## Homo sapiens SOCS2, Suppressor of cytokine signaling 2 [O14508]

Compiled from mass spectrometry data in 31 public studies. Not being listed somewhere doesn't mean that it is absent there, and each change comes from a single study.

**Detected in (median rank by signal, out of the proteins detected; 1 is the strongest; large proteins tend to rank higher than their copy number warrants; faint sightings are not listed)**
- H460 cells [#2000 of 6500 (1 study)]
- A2780 cells [#3700 of 7600 (2 studies, 2900 to 4500)]
- K562 cells [#3600 of 6900 (10 studies, middle half 3400 to 4200)]
- mesangial cells [#3700 of 6800 (1 study)]
- MEG-01 cells [#3800 of 7300 (2 studies, 3600 to 4000)]
- HAP1 cells [#4300 of 7600 (3 studies, 2300 to 6300)]
- mobilized peripheral blood CD34+ cells [#4600 of 8300 (1 study)]
- KBM-7 cells [#4500 of 7500 (1 study)]
- NALM-6 cells [#4700 of 8100 (1 study)]
- fibroblasts [#5100 of 7300 (1 study)]
- Merkel cell carcinoma xenograft tumor (Homo sapiens with Mus musculus) [#7400 of 11000 (1 study)]

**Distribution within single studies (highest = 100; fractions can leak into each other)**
- SUM149PT cells 100, HCC1143 cells 72, HCC1419 cells 51, HCC38 cells 49, down to T47D cells 23
- Kasumi-10 cells 100, ALL-PO cells 98, MHH-CALL-4 cells 87, HAL-01 cells 86, down to MOLT-17 cells 5

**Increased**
- replicative senescence vs proliferative, both treated with 8 uM Bortezomib for 4 h — human IMR90 lung fibroblasts — 1.6× (n=4)
- erdafitinib-resistant vs parental — human JMSU1 bladder cancer cells — quantified only in resistant (n=3)

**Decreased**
- gefitinib-resistant HCC827/GR vs parental HCC827 — human HCC827 lung adenocarcinoma cells — quantified only in HCC827 parental (n=3)
- serum starvation (0.01% FBS, 1 day) vs complete medium — proliferative early-passage human IMR90 lung fibroblasts — 3.6× (n=3)
- day 7 of neuronal induction vs undifferentiated iPSCs — human iPSC-derived cells carrying doxycycline-inducible NGN2, cultured feeder-free — quantified only in iPSC (n=3)
- day 3 of neuronal differentiation vs undifferentiated iPSCs — human KOLF2.1J iPSCs differentiated into neurons in culture — 3.6× (n=5)
- day 7 of neuronal differentiation vs undifferentiated iPSCs — human KOLF2.1J iPSCs differentiated into neurons in culture — 2.4× (n=5)
- CDS2 knockout vs control sgRNA — human K562 leukemia cells — 1.6× (n=4)

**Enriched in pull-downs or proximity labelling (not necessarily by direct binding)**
- FLAG-STREP-Elongin-C/MYC-Elongin-B pull-down vs FLAG-STREP empty vector pull-down — anti-FLAG/STREP affinity purifications from human HEK293T cells — quantified only in Elongin-C bait (n=3)